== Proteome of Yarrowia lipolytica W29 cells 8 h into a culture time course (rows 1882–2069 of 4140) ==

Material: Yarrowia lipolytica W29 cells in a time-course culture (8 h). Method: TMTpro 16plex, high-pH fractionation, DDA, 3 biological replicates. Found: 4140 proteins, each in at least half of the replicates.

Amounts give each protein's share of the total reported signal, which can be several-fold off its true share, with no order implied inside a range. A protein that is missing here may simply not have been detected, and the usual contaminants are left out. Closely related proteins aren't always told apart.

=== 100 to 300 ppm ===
{"id": "HAT2", "protein": "Note:Similar to HAT2 Histone acetyltransferase type B subunit 2 (Yarrowia lipolytica (strain CLIB 122 / E 150))"}
{"id": "UTR4", "protein": "Note:Similar to UTR4 Enolase-phosphatase E1 (Yarrowia lipolytica (strain CLIB 122 / E 150))"}
{"id": "VPS27", "protein": "Note:Similar to VPS27 Vacuolar protein sorting-associated protein 27 (Yarrowia lipolytica (strain CLIB 122 / E 150))"}
{"id": "YALI_ATCC20460_A000270.1", "protein": "Note:Similar to nuc-2 Ankyrin repeat protein nuc-2 (Neurospora crassa (strain ATCC 24698 / 74-OR23-1A / CBS 708.71 / DSM 1257 / FGSC 987))"}
{"id": "YALI_ATCC20460_A000690.1", "protein": "Note:Similar to RFC3 Replication factor C subunit 3 (Blastobotrys adeninivorans)"}
{"id": "YALI_ATCC20460_A001350.1", "protein": "Note:Similar to RPF2 Ribosome biogenesis protein RPF2 (Saccharomyces cerevisiae (strain ATCC 204508 / S288c))"}
{"id": "YALI_ATCC20460_A005270.1", "protein": "Note:Similar to PFS2 Polyadenylation factor subunit 2 (Yarrowia lipolytica (strain CLIB 122 / E 150))"}
{"id": "YALI_ATCC20460_A006790.1", "protein": "Note:Similar to MOG1 Nuclear import protein MOG1 (Saccharomyces cerevisiae (strain ATCC 204508 / S288c))"}
{"id": "YALI_ATCC20460_B004380.1", "protein": "Note:Similar to RpL38 Large ribosomal subunit protein eL38 (Timarcha balearica)"}
{"id": "YALI_ATCC20460_B005270.1", "protein": "Note:Similar to UTP21 U3 small nucleolar RNA-associated protein 21 (Saccharomyces cerevisiae (strain ATCC 204508 / S288c))"}
{"id": "YALI_ATCC20460_B007150.1", "protein": "Note:Protein of unknown function"}
{"id": "YALI_ATCC20460_C002050.1", "protein": "Note:Similar to TAF6 Transcription initiation factor TFIID subunit 6 (Saccharomyces cerevisiae (strain ATCC 204508 / S288c))"}
{"id": "YALI_ATCC20460_C002250.1", "protein": "Note:Protein of unknown function"}
{"id": "YALI_ATCC20460_C002710.1", "protein": "Note:Protein of unknown function"}
{"id": "YALI_ATCC20460_C003540.1", "protein": "Note:Protein of unknown function"}
{"id": "YALI_ATCC20460_C004490.1", "protein": "Note:Similar to tom22 Mitochondrial import receptor subunit tom22 (Schizosaccharomyces pombe (strain 972 / ATCC 24843))"}
{"id": "YALI_ATCC20460_C004870.1", "protein": "Note:Similar to NCE102 Non-classical export protein 102 (Candida albicans (strain SC5314 / ATCC MYA-2876))"}
{"id": "YALI_ATCC20460_C006320.1", "protein": "Note:Protein of unknown function"}
{"id": "YALI_ATCC20460_C006500.1", "protein": "Note:Similar to atf1 Transcription factor atf1 (Schizosaccharomyces pombe (strain 972 / ATCC 24843))"}
{"id": "YALI_ATCC20460_C009310.1", "protein": "Note:Similar to CysA Serine O-succinyltransferase (Emericella nidulans)"}
{"id": "YALI_ATCC20460_C009330.1", "protein": "Note:Similar to MRPS28 Small ribosomal subunit protein uS15m (Saccharomyces cerevisiae (strain ATCC 204508 / S288c))"}
{"id": "YALI_ATCC20460_D002440.1", "protein": "Note:Similar to PRY1 Protein PRY1 (Saccharomyces cerevisiae (strain ATCC 204508 / S288c))"}
{"id": "YALI_ATCC20460_D002490.1", "protein": "Note:Similar to uba2 Ubiquitin-activating enzyme E1-like (Schizosaccharomyces pombe (strain 972 / ATCC 24843))"}
{"id": "YALI_ATCC20460_D005420.1", "protein": "Note:Similar to otu1 Putative ubiquitin thioesterase otu1 (Schizosaccharomyces pombe (strain 972 / ATCC 24843))"}
{"id": "YALI_ATCC20460_D008620.1", "protein": "Note:Similar to cnsP Alpha-ketoglutarate-dependent dioxygenase cnsP (Penicillium expansum)"}
{"id": "YALI_ATCC20460_D008740.1", "protein": "Note:Similar to usp102 U1 small nuclear ribonucleoprotein usp102 (Schizosaccharomyces pombe (strain 972 / ATCC 24843))"}
{"id": "YALI_ATCC20460_D009520.1", "protein": "Note:Similar to hem14 Protoporphyrinogen oxidase (Schizosaccharomyces pombe (strain 972 / ATCC 24843))"}
{"id": "YALI_ATCC20460_E000140.1", "protein": "Note:Similar to RTS1 Serine/threonine-protein phosphatase 2A 56 kDa regulatory subunit delta isoform (Saccharomyces cerevisiae (strain ATCC 204508 / S288c))"}
{"id": "YALI_ATCC20460_E004280.1", "protein": "Note:Similar to SDL1 L-serine dehydratase (Saccharomyces cerevisiae (strain AWRI1631))"}
{"id": "YALI_ATCC20460_E004440.1", "protein": "Note:Similar to AVT3 Vacuolar amino acid transporter 3 (Saccharomyces cerevisiae (strain ATCC 204508 / S288c))"}
{"id": "YALI_ATCC20460_E004590.1", "protein": "Note:Similar to MRPL51 Large ribosomal subunit protein mL43 (Eremothecium gossypii (strain ATCC 10895 / CBS 109.51 / FGSC 9923 / NRRL Y-1056))"}
{"id": "YALI_ATCC20460_E007420.1", "protein": "Note:Similar to TAF10 Transcription initiation factor TFIID subunit 10 (Saccharomyces cerevisiae (strain ATCC 204508 / S288c))"}
{"id": "YALI_ATCC20460_E008030.1", "protein": "Note:Protein of unknown function"}
{"id": "YALI_ATCC20460_E010980.1", "protein": "Note:Similar to Tubulin beta-2 chain (Geotrichum candidum)"}
{"id": "YALI_ATCC20460_E011230.1", "protein": "Note:Similar to rpc19 DNA-directed RNA polymerases I and III subunit RPAC2 (Schizosaccharomyces pombe (strain 972 / ATCC 24843))"}
{"id": "YALI_ATCC20460_F000770.1", "protein": "Note:Similar to tea4 Tip elongation aberrant protein Tea4 (Schizosaccharomyces pombe (strain 972 / ATCC 24843))"}
{"id": "YALI_ATCC20460_F001480.1", "protein": "Note:Similar to yap1 AP-1-like transcription factor yap1 (Aspergillus flavus (strain ATCC 200026 / FGSC A1120 / IAM 13836 / NRRL 3357 / JCM 12722 / SRRC 167))"}
{"id": "YALI_ATCC20460_F003100.1", "protein": "Note:Similar to TOR2 Serine/threonine-protein kinase TOR2 (Saccharomyces cerevisiae (strain ATCC 204508 / S288c))"}
{"id": "YALI_ATCC20460_F003580.1", "protein": "Note:Similar to SPBC1778.03c NAD-capped RNA hydrolase (Schizosaccharomyces pombe (strain 972 / ATCC 24843))"}
{"id": "YALI_ATCC20460_F005200.2", "protein": "Note:Similar to YNL194C Uncharacterized plasma membrane protein YNL194C (Saccharomyces cerevisiae (strain ATCC 204508 / S288c))"}
{"id": "YALI_ATCC20460_F005260.1", "protein": "Note:Similar to URH2 Probable uridine nucleosidase 2 (Arabidopsis thaliana)"}
{"id": "YALI_ATCC20460_F006700.1", "protein": "Note:Similar to TRM7 tRNA (cytidine(32)/guanosine(34)-2'-O)-methyltransferase (Saccharomyces cerevisiae (strain ATCC 204508 / S288c))"}
{"id": "YALI_ATCC20460_F008180.1", "protein": "Note:Similar to DUT1 Deoxyuridine 5'-triphosphate nucleotidohydrolase (Yarrowia lipolytica (strain CLIB 122 / E 150))"}
{"id": "YALI_ATCC20460_F011890.1", "protein": "Note:Similar to AVL9 Late secretory pathway protein AVL9 (Saccharomyces cerevisiae (strain ATCC 204508 / S288c))"}
{"id": "YALI_ATCC20460_F013300.1", "protein": "Note:Similar to OXA1 Mitochondrial inner membrane protein OXA1 (Saccharomyces cerevisiae (strain ATCC 204508 / S288c))"}
{"id": "YTH1", "protein": "Note:Similar to YTH1 mRNA 3'-end-processing protein YTH1 (Yarrowia lipolytica (strain CLIB 122 / E 150))"}

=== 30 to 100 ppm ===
{"id": "ARG2", "protein": "Note:Similar to ARG2 Amino-acid acetyltransferase, mitochondrial (Yarrowia lipolytica (strain CLIB 122 / E 150))"}
{"id": "BFR2", "protein": "Note:Similar to BFR2 Protein BFR2 (Yarrowia lipolytica (strain CLIB 122 / E 150))"}
{"id": "CMC4", "protein": "Note:Similar to CMC4 Cx9C motif-containing protein 4, mitochondrial (Yarrowia lipolytica (strain CLIB 122 / E 150))"}
{"id": "COA3", "protein": "Note:Similar to COA3 Cytochrome c oxidase assembly factor 3, mitochondrial (Yarrowia lipolytica (strain CLIB 122 / E 150))"}
{"id": "COQ4", "protein": "Note:Similar to COQ4 Ubiquinone biosynthesis protein COQ4, mitochondrial (Yarrowia lipolytica (strain CLIB 122 / E 150))"}
{"id": "COQ7", "protein": "Note:Similar to CAT5 5-demethoxyubiquinone hydroxylase, mitochondrial (Saccharomyces cerevisiae (strain ATCC 204508 / S288c))"}
{"id": "EFG1", "protein": "Note:Similar to EFG1 rRNA-processing protein EFG1 (Yarrowia lipolytica (strain CLIB 122 / E 150))"}
{"id": "ESF2", "protein": "Note:Similar to ESF2 Pre-rRNA-processing protein ESF2 (Yarrowia lipolytica (strain CLIB 122 / E 150))"}
{"id": "JIP5", "protein": "Note:Similar to JIP5 WD repeat-containing protein JIP5 (Yarrowia lipolytica (strain CLIB 122 / E 150))"}
{"id": "MCM7", "protein": "Note:Similar to mcm7 DNA replication licensing factor mcm7 (Schizosaccharomyces pombe (strain 972 / ATCC 24843))"}
{"id": "MDV1", "protein": "Note:Similar to MDV1 Mitochondrial division protein 1 (Yarrowia lipolytica (strain CLIB 122 / E 150))"}
{"id": "N7BML", "protein": "Note:Similar to N7BML NADH-ubiquinone oxidoreductase assembly factor N7BML (Yarrowia lipolytica (strain CLIB 122 / E 150))"}
{"id": "RLP24", "protein": "Note:Similar to RLP24 Ribosome biogenesis protein RLP24 (Yarrowia lipolytica (strain CLIB 122 / E 150))"}
{"id": "ROK1", "protein": "Note:Similar to ROK1 ATP-dependent RNA helicase ROK1 (Yarrowia lipolytica (strain CLIB 122 / E 150))"}
{"id": "SPB1", "protein": "Note:Similar to SPB1 AdoMet-dependent rRNA methyltransferase SPB1 (Yarrowia lipolytica (strain CLIB 122 / E 150))"}
{"id": "TAY1", "protein": "Note:Similar to TAY1 telomere-associated protein 1 (Yarrowia lipolytica (strain CLIB 122 / E 150))"}
{"id": "YALI_ATCC20460_A000630.1", "protein": "Note:Similar to PIB2 Glutamine sensor PIB2 (Saccharomyces cerevisiae (strain ATCC 204508 / S288c))"}
{"id": "YALI_ATCC20460_A000990.1", "protein": "Note:Similar to mug58 Uncharacterized kinase mug58 (Schizosaccharomyces pombe (strain 972 / ATCC 24843))"}
{"id": "YALI_ATCC20460_A001630.1", "protein": "Note:Similar to SPBC646.07c Putative enoyl reductase C646.07c (Schizosaccharomyces pombe (strain 972 / ATCC 24843))"}
{"id": "YALI_ATCC20460_A002710.1", "protein": "Note:Similar to SPBC1773.03c Uncharacterized aminotransferase C1771.03c (Schizosaccharomyces pombe (strain 972 / ATCC 24843))"}
{"id": "YALI_ATCC20460_A003110.1", "protein": "Note:Similar to Y105C5B.9 Phytanoyl-CoA dioxygenase domain-containing protein 1 homolog (Caenorhabditis elegans)"}
{"id": "YALI_ATCC20460_A004540.1", "protein": "Note:Similar to SPAC18B11.09c Putative acetyltransferase C18B11.09c (Schizosaccharomyces pombe (strain 972 / ATCC 24843))"}
{"id": "YALI_ATCC20460_A004620.1", "protein": "Note:Protein of unknown function"}
{"id": "YALI_ATCC20460_A005660.1", "protein": "Note:Similar to YALI0A18337g Acyl-protein thioesterase 1 (Yarrowia lipolytica (strain CLIB 122 / E 150))"}
{"id": "YALI_ATCC20460_A006440.1", "protein": "Note:Similar to DBP4 ATP-dependent RNA helicase DBP4 (Yarrowia lipolytica (strain CLIB 122 / E 150))"}
{"id": "YALI_ATCC20460_A006850.1", "protein": "Note:Similar to klf1 Zinc finger protein klf1 (Schizosaccharomyces pombe (strain 972 / ATCC 24843))"}
{"id": "YALI_ATCC20460_B001430.1", "protein": "Note:Similar to rnr-2 Ribonucleoside-diphosphate reductase small chain (Neurospora crassa (strain ATCC 24698 / 74-OR23-1A / CBS 708.71 / DSM 1257 / FGSC 987))"}
{"id": "YALI_ATCC20460_B002220.1", "protein": "Note:Similar to trs31 Transport protein particle subunit trs31 (Schizosaccharomyces pombe (strain 972 / ATCC 24843))"}
{"id": "YALI_ATCC20460_B002330.1", "protein": "Note:Protein of unknown function"}
{"id": "YALI_ATCC20460_B002390.1", "protein": "Note:Protein of unknown function"}
{"id": "YALI_ATCC20460_B003330.1", "protein": "Note:Similar to REH1 Cytoplasmic 60S subunit biogenesis factor REH1 (Saccharomyces cerevisiae (strain ATCC 204508 / S288c))"}
{"id": "YALI_ATCC20460_B003560.1", "protein": "Note:Similar to Npun_F5157 CinA-like protein (Nostoc punctiforme (strain ATCC 29133 / PCC 73102))"}
{"id": "YALI_ATCC20460_B003670.1", "protein": "Note:Similar to SPBC19F8.03c ENTH domain-containing protein C19F8.03c (Schizosaccharomyces pombe (strain 972 / ATCC 24843))"}
{"id": "YALI_ATCC20460_B004500.2", "protein": "Note:Similar to YVH1 Tyrosine-protein phosphatase YVH1 (Saccharomyces cerevisiae (strain ATCC 204508 / S288c))"}
{"id": "YALI_ATCC20460_B005250.1", "protein": "Note:Similar to GRX4 Monothiol glutaredoxin-4 (Saccharomyces cerevisiae (strain ATCC 204508 / S288c))"}
{"id": "YALI_ATCC20460_B005880.1", "protein": "Note:Similar to fdxr NADPH:adrenodoxin oxidoreductase, mitochondrial (Salvelinus fontinalis)"}
{"id": "YALI_ATCC20460_B006660.1", "protein": "Note:Similar to SEH1 Nucleoporin SEH1 (Saccharomyces cerevisiae (strain ATCC 204508 / S288c))"}
{"id": "YALI_ATCC20460_B006840.1", "protein": "Note:Similar to ras-2 Protein ras-2 (Neurospora crassa (strain ATCC 24698 / 74-OR23-1A / CBS 708.71 / DSM 1257 / FGSC 987))"}
{"id": "YALI_ATCC20460_B007170.1", "protein": "Note:Similar to TRM732 tRNA (32-2'-O)-methyltransferase regulator TRM732 (Saccharomyces cerevisiae (strain ATCC 204508 / S288c))"}
{"id": "YALI_ATCC20460_B007340.1", "protein": "Note:Protein of unknown function"}
{"id": "YALI_ATCC20460_B007390.1", "protein": "Note:Similar to ATX1 Copper chaperone ATX1 (Saccharomyces cerevisiae (strain ATCC 204508 / S288c))"}
{"id": "YALI_ATCC20460_B008370.1", "protein": "Note:Similar to apl6 AP-3 complex subunit beta (Schizosaccharomyces pombe (strain 972 / ATCC 24843))"}
{"id": "YALI_ATCC20460_B008480.1", "protein": "Note:Similar to ubc7 Ubiquitin-conjugating enzyme E2-18 kDa (Schizosaccharomyces pombe (strain 972 / ATCC 24843))"}
{"id": "YALI_ATCC20460_B009030.1", "protein": "Note:Protein of unknown function"}
{"id": "YALI_ATCC20460_B009200.1", "protein": "Note:Similar to ptc4 Protein phosphatase 2C homolog 4 (Schizosaccharomyces pombe (strain 972 / ATCC 24843))"}
{"id": "YALI_ATCC20460_B009230.1", "protein": "Note:Similar to VAC14 Vacuole morphology and inheritance protein 14 (Saccharomyces cerevisiae (strain ATCC 204508 / S288c))"}
{"id": "YALI_ATCC20460_C000480.1", "protein": "Note:Similar to YALI0C01133g Vacuolar membrane protease (Yarrowia lipolytica (strain CLIB 122 / E 150))"}
{"id": "YALI_ATCC20460_C000780.1", "protein": "Note:Protein of unknown function"}
{"id": "YALI_ATCC20460_C001290.1", "protein": ""}
{"id": "YALI_ATCC20460_C002600.1", "protein": "Note:Protein of unknown function"}
{"id": "YALI_ATCC20460_C003930.1", "protein": ""}
{"id": "YALI_ATCC20460_C004540.1", "protein": "Note:Protein of unknown function"}
{"id": "YALI_ATCC20460_C004880.1", "protein": "Note:Similar to ARB_01444 Glucan endo-1,3-beta-D-glucosidase ARB_01444 (Arthroderma benhamiae (strain ATCC MYA-4681 / CBS 112371))"}
{"id": "YALI_ATCC20460_C005080.1", "protein": "Note:Similar to vts1 Vacuolar protein sorting-associated protein vts1 (Schizosaccharomyces pombe (strain 972 / ATCC 24843))"}
{"id": "YALI_ATCC20460_C005990.1", "protein": "Note:Protein of unknown function"}
{"id": "YALI_ATCC20460_C006710.1", "protein": "Note:Similar to COX17 Cytochrome c oxidase copper chaperone (Saccharomyces cerevisiae (strain ATCC 204508 / S288c))"}
{"id": "YALI_ATCC20460_C006920.1", "protein": "Note:Similar to CBP3 Protein CBP3, mitochondrial (Saccharomyces cerevisiae (strain ATCC 204508 / S288c))"}
{"id": "YALI_ATCC20460_C006960.1", "protein": "Note:Similar to AO-I Copper amine oxidase 1 (Aspergillus niger)"}
{"id": "YALI_ATCC20460_C008800.1", "protein": "Note:Similar to NUP49 Nucleoporin NUP49/NSP49 (Saccharomyces cerevisiae (strain ATCC 204508 / S288c))"}
{"id": "YALI_ATCC20460_C009380.1", "protein": "Note:Similar to HMO1 High mobility group protein 1 (Saccharomyces cerevisiae (strain ATCC 204508 / S288c))"}
{"id": "YALI_ATCC20460_D000230.1", "protein": "Note:Similar to met-2 Cystathionine beta-lyase (Neurospora crassa (strain ATCC 24698 / 74-OR23-1A / CBS 708.71 / DSM 1257 / FGSC 987))"}
{"id": "YALI_ATCC20460_D000400.1", "protein": "Note:Similar to KRI1 Protein KRI1 (Saccharomyces cerevisiae (strain ATCC 204508 / S288c))"}
{"id": "YALI_ATCC20460_D000710.1", "protein": "Note:Similar to YGR127W Uncharacterized protein YGR127W (Saccharomyces cerevisiae (strain ATCC 204508 / S288c))"}
{"id": "YALI_ATCC20460_D001140.1", "protein": "Note:Similar to ARC19 Actin-related protein 2/3 complex subunit 4 (Saccharomyces cerevisiae (strain ATCC 204508 / S288c))"}
{"id": "YALI_ATCC20460_D001150.1", "protein": "Note:Protein of unknown function"}
{"id": "YALI_ATCC20460_D001360.1", "protein": "Note:Similar to PHO2 Acid phosphatase (Yarrowia lipolytica (strain CLIB 122 / E 150))"}
{"id": "YALI_ATCC20460_D002560.1", "protein": "Note:Similar to syj1 Inositol-1,4,5-trisphosphate 5-phosphatase 1 (Schizosaccharomyces pombe (strain 972 / ATCC 24843))"}
{"id": "YALI_ATCC20460_D003280.1", "protein": "Note:Protein of unknown function"}
{"id": "YALI_ATCC20460_D003300.1", "protein": "Note:Similar to CPY1 Carboxypeptidase Y (Candida albicans)"}
{"id": "YALI_ATCC20460_D003390.1", "protein": "Note:Protein of unknown function"}
{"id": "YALI_ATCC20460_D003480.1", "protein": "Note:Similar to SEC6 Exocyst complex component SEC6 (Saccharomyces cerevisiae (strain ATCC 204508 / S288c))"}
{"id": "YALI_ATCC20460_D003720.1", "protein": "Note:Similar to NUP84 Nucleoporin NUP84 (Saccharomyces cerevisiae (strain ATCC 204508 / S288c))"}
{"id": "YALI_ATCC20460_D004410.1", "protein": "Note:Similar to SPAC12B10.13 Uncharacterized protein C12B10.13 (Schizosaccharomyces pombe (strain 972 / ATCC 24843))"}
{"id": "YALI_ATCC20460_D004830.1", "protein": "Note:Similar to SPBC1861.05 Pseudouridine-metabolizing bifunctional protein C1861.05 (Schizosaccharomyces pombe (strain 972 / ATCC 24843))"}
{"id": "YALI_ATCC20460_D004920.1", "protein": "Note:Similar to BUD4 Bud site selection protein BUD4 (Candida albicans (strain SC5314 / ATCC MYA-2876))"}
{"id": "YALI_ATCC20460_D005280.1", "protein": "Note:Similar to EIF2D Eukaryotic translation initiation factor 2D (Oryctolagus cuniculus)"}
{"id": "YALI_ATCC20460_D005430.1", "protein": "Note:Similar to BUD20 Bud site selection protein 20 (Saccharomyces cerevisiae (strain ATCC 204508 / S288c))"}
{"id": "YALI_ATCC20460_D005540.1", "protein": "Note:Similar to UTP14 U3 small nucleolar RNA-associated protein 14 (Saccharomyces cerevisiae (strain ATCC 204508 / S288c))"}
{"id": "YALI_ATCC20460_D005810.1", "protein": "Note:Similar to smb1 Small nuclear ribonucleoprotein-associated protein B (Schizosaccharomyces pombe (strain 972 / ATCC 24843))"}
{"id": "YALI_ATCC20460_D006060.1", "protein": "Note:Similar to TRL1 tRNA ligase (Saccharomyces cerevisiae (strain ATCC 204508 / S288c))"}
{"id": "YALI_ATCC20460_D006200.1", "protein": "Note:Similar to UBC1 Ubiquitin-conjugating enzyme E2-16 kDa (Colletotrichum gloeosporioides)"}
{"id": "YALI_ATCC20460_D006380.1", "protein": "Note:Similar to PIN4 RNA-binding protein PIN4 (Saccharomyces cerevisiae (strain ATCC 204508 / S288c))"}
{"id": "YALI_ATCC20460_D008250.1", "protein": "Note:Similar to GNA1 Glucosamine 6-phosphate N-acetyltransferase (Candida albicans)"}
{"id": "YALI_ATCC20460_D008540.1", "protein": "Note:Similar to SPAC20G4.01 ABC transporter domain-containing protein C20G4.01 (Schizosaccharomyces pombe (strain 972 / ATCC 24843))"}
{"id": "YALI_ATCC20460_D008550.1", "protein": "Note:Similar to erg3A Delta(7)-sterol 5(6)-desaturas erg3A (Aspergillus fumigatus (strain ATCC MYA-4609 / CBS 101355 / FGSC A1100 / Af293))"}
{"id": "YALI_ATCC20460_D008840.1", "protein": "Note:Protein of unknown function"}
{"id": "YALI_ATCC20460_D009680.1", "protein": "Note:Similar to SEC23 Protein transport protein SEC23 (Chaetomium globosum (strain ATCC 6205 / CBS 148.51 / DSM 1962 / NBRC 6347 / NRRL 1970))"}
{"id": "YALI_ATCC20460_D009790.1", "protein": "Note:Similar to SPAC1420.01c Uncharacterized protein C1420.01c (Schizosaccharomyces pombe (strain 972 / ATCC 24843))"}
{"id": "YALI_ATCC20460_E001990.1", "protein": "Note:Protein of unknown function"}
{"id": "YALI_ATCC20460_E002000.1", "protein": "Note:Similar to RRP6 Exosome complex exonuclease RRP6 (Saccharomyces cerevisiae (strain ATCC 204508 / S288c))"}
{"id": "YALI_ATCC20460_E002840.1", "protein": "Note:Similar to not3 General negative regulator of transcription subunit 3 (Schizosaccharomyces pombe (strain 972 / ATCC 24843))"}
{"id": "YALI_ATCC20460_E003390.1", "protein": "Note:Protein of unknown function"}
{"id": "YALI_ATCC20460_E003840.1", "protein": "Note:Similar to RNA15 mRNA 3'-end-processing protein RNA15 (Saccharomyces cerevisiae (strain ATCC 204508 / S288c))"}
{"id": "YALI_ATCC20460_E004490.1", "protein": "Note:Similar to RFC2 Replication factor C subunit 2 (Saccharomyces cerevisiae (strain ATCC 204508 / S288c))"}
{"id": "YALI_ATCC20460_E004760.1", "protein": "Note:Protein of unknown function"}
{"id": "YALI_ATCC20460_E005630.1", "protein": "Note:Similar to pop3 Target of rapamycin complex subunit wat1 (Schizosaccharomyces pombe (strain 972 / ATCC 24843))"}
{"id": "YALI_ATCC20460_E005740.1", "protein": "Note:Similar to NAB2 Nuclear polyadenylated RNA-binding protein NAB2 (Saccharomyces cerevisiae (strain ATCC 204508 / S288c))"}
{"id": "YALI_ATCC20460_E005970.1", "protein": "Note:Similar to SPBC13A2.03 Putative phosphatidate cytidylyltransferase (Schizosaccharomyces pombe (strain 972 / ATCC 24843))"}
{"id": "YALI_ATCC20460_E006670.1", "protein": "Note:Similar to Tola_2714 Probable transcriptional regulatory protein Tola_2714 (Tolumonas auensis (strain DSM 9187 / NBRC 110442 / TA 4))"}
{"id": "YALI_ATCC20460_E006710.1", "protein": "Note:Similar to nctB NCT transcriptional regulatory complex subunit B (Aspergillus fumigatus (strain CBS 144.89 / FGSC A1163 / CEA10))"}
{"id": "YALI_ATCC20460_E006890.1", "protein": "Note:Protein of unknown function"}
{"id": "YALI_ATCC20460_E006960.1", "protein": "Note:Similar to CKI1 Choline kinase (Saccharomyces cerevisiae (strain ATCC 204508 / S288c))"}
{"id": "YALI_ATCC20460_E007600.1", "protein": "Note:Similar to aq_928 Uncharacterized protein aq_928 (Aquifex aeolicus (strain VF5))"}
{"id": "YALI_ATCC20460_E008460.1", "protein": "Note:Similar to URC4 Uracil catabolism protein 4 (Lachancea kluyveri)"}
{"id": "YALI_ATCC20460_E008470.1", "protein": "Note:Similar to YMR310C Putative methyltransferase YMR310C (Saccharomyces cerevisiae (strain ATCC 204508 / S288c))"}
{"id": "YALI_ATCC20460_E009910.1", "protein": "Note:Protein of unknown function"}
{"id": "YALI_ATCC20460_E010310.1", "protein": "Note:Protein of unknown function"}
{"id": "YALI_ATCC20460_E010910.1", "protein": "Note:Similar to RBA50 RNA polymerase II-associated protein RBA50 (Saccharomyces cerevisiae (strain ATCC 204508 / S288c))"}
{"id": "YALI_ATCC20460_E011040.1", "protein": "Note:Protein of unknown function"}
{"id": "YALI_ATCC20460_E011420.1", "protein": "Note:Similar to HDA3 HDA1 complex subunit 3 (Saccharomyces cerevisiae (strain ATCC 204508 / S288c))"}
{"id": "YALI_ATCC20460_E011590.1", "protein": "Note:Protein of unknown function"}
{"id": "YALI_ATCC20460_E012420.1", "protein": "Note:Protein of unknown function"}
{"id": "YALI_ATCC20460_E013130.1", "protein": "Note:Similar to SPCC1672.09 Probable lipase C1672.09 (Schizosaccharomyces pombe (strain 972 / ATCC 24843))"}
{"id": "YALI_ATCC20460_E013420.1", "protein": "Note:Similar to vps901 Vacuolar protein sorting-associated protein 9a (Schizosaccharomyces pombe (strain 972 / ATCC 24843))"}
{"id": "YALI_ATCC20460_E013460.1", "protein": "Note:Similar to stp1 Low molecular weight phosphotyrosine protein phosphatase (Schizosaccharomyces pombe (strain 972 / ATCC 24843))"}
{"id": "YALI_ATCC20460_E013560.1", "protein": "Note:Similar to creC Catabolite repression protein creC (Emericella nidulans (strain FGSC A4 / ATCC 38163 / CBS 112.46 / NRRL 194 / M139))"}
{"id": "YALI_ATCC20460_F000610.1", "protein": "Note:Similar to KLLA0D04334g UPF0495 protein KLLA0D04334g (Kluyveromyces lactis (strain ATCC 8585 / CBS 2359 / DSM 70799 / NBRC 1267 / NRRL Y-1140 / WM37))"}
{"id": "YALI_ATCC20460_F000890.1", "protein": "Note:Protein of unknown function"}
{"id": "YALI_ATCC20460_F001570.1", "protein": "Note:Similar to med15 Mediator of RNA polymerase II transcription subunit 15 (Schizosaccharomyces pombe (strain 972 / ATCC 24843))"}
{"id": "YALI_ATCC20460_F001720.1", "protein": "Note:Protein of unknown function"}
{"id": "YALI_ATCC20460_F004260.1", "protein": "Note:Similar to UTP7 U3 small nucleolar RNA-associated protein 7 (Saccharomyces cerevisiae (strain ATCC 204508 / S288c))"}
{"id": "YALI_ATCC20460_F004900.1", "protein": "Note:Protein of unknown function"}
{"id": "YALI_ATCC20460_F005050.1", "protein": "Note:Similar to YALI0F11957g Succinate dehydrogenase assembly factor 2, mitochondrial (Yarrowia lipolytica (strain CLIB 122 / E 150))"}
{"id": "YALI_ATCC20460_F005860.1", "protein": "Note:Protein of unknown function"}
{"id": "YALI_ATCC20460_F006020.1", "protein": "Note:Similar to UTP6 U3 small nucleolar RNA-associated protein 6 (Saccharomyces cerevisiae (strain ATCC 204508 / S288c))"}
{"id": "YALI_ATCC20460_F006130.1", "protein": "Note:Similar to SYG1 Protein SYG1 (Saccharomyces cerevisiae (strain ATCC 204508 / S288c))"}
{"id": "YALI_ATCC20460_F006330.1", "protein": "Note:Similar to CSR2 Chitin synthase regulator 2 (Cryptococcus neoformans var. grubii serotype A (strain H99 / ATCC 208821 / CBS 10515 / FGSC 9487))"}
{"id": "YALI_ATCC20460_F007530.1", "protein": "Note:Similar to araE Arabinose-proton symporter (Klebsiella oxytoca)"}
{"id": "YALI_ATCC20460_F007700.1", "protein": "Note:Similar to Nedd8 Ubiquitin-like protein NEDD8 (Drosophila melanogaster)"}
{"id": "YALI_ATCC20460_F007810.1", "protein": "Note:Protein of unknown function"}
{"id": "YALI_ATCC20460_F007850.1", "protein": "Note:Similar to suc1 Cyclin-dependent kinases regulatory subunit (Schizosaccharomyces pombe (strain 972 / ATCC 24843))"}
{"id": "YALI_ATCC20460_F008060.1", "protein": "Note:Protein of unknown function"}
{"id": "YALI_ATCC20460_F008280.1", "protein": "Note:Similar to CUE1 Coupling of ubiquitin conjugation to ER degradation protein 1 (Candida albicans (strain SC5314 / ATCC MYA-2876))"}
{"id": "YALI_ATCC20460_F008320.1", "protein": "Note:Similar to ATP10 Mitochondrial ATPase complex subunit ATP10 (Candida glabrata (strain ATCC 2001 / BCRC 20586 / JCM 3761 / NBRC 0622 / NRRL Y-65 / CBS 138))"}
{"id": "YALI_ATCC20460_F008330.1", "protein": "Note:Similar to YSC84 Protein YSC84 (Saccharomyces cerevisiae (strain ATCC 204508 / S288c))"}
{"id": "YALI_ATCC20460_F008680.1", "protein": "Note:Similar to APE1 Vacuolar aminopeptidase 1 (Saccharomyces cerevisiae (strain ATCC 204508 / S288c))"}
{"id": "YALI_ATCC20460_F009850.2", "protein": "Note:Similar to YTA7 ATPase histone chaperone YTA7 (Saccharomyces cerevisiae (strain ATCC 204508 / S288c))"}
{"id": "YALI_ATCC20460_F010380.1", "protein": "Note:Similar to QCR6 Cytochrome b-c1 complex subunit 6, mitochondrial (Candida albicans (strain SC5314 / ATCC MYA-2876))"}
{"id": "YALI_ATCC20460_F010790.1", "protein": "Note:Protein of unknown function"}
{"id": "YALI_ATCC20460_F011380.1", "protein": "Note:Similar to ypt5 GTP-binding protein ypt5 (Schizosaccharomyces pombe (strain 972 / ATCC 24843))"}
{"id": "YALI_ATCC20460_F011800.1", "protein": "Note:Similar to RKM4 Ribosomal lysine N-methyltransferase 4 (Saccharomyces cerevisiae (strain ATCC 204508 / S288c))"}
{"id": "YALI_ATCC20460_F013250.1", "protein": "Note:Similar to GYP7 GTPase-activating protein GYP7 (Yarrowia lipolytica (strain CLIB 122 / E 150))"}